## Ctrb1 – Chymotrypsinogen B in Rattus norvegicus [P07338]

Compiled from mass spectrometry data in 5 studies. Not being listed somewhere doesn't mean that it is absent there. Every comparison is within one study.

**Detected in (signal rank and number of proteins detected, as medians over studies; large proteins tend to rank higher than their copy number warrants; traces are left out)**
- intestinal fluid; #4 of 480 (1 study)
- glomerulus; #1500 of 6200 (1 study)
- kidney tubules; #2400 of 5900 (1 study)
- PC12 cells; #2400 of 3900 (1 study)

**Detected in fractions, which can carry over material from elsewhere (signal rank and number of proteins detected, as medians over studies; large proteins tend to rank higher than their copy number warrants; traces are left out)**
- forebrain, nucleus; #65 of 850 (1 study)
- BxPC-3 cells, extracellular vesicles (Homo sapiens with Rattus norvegicus); #220 of 960 (1 study)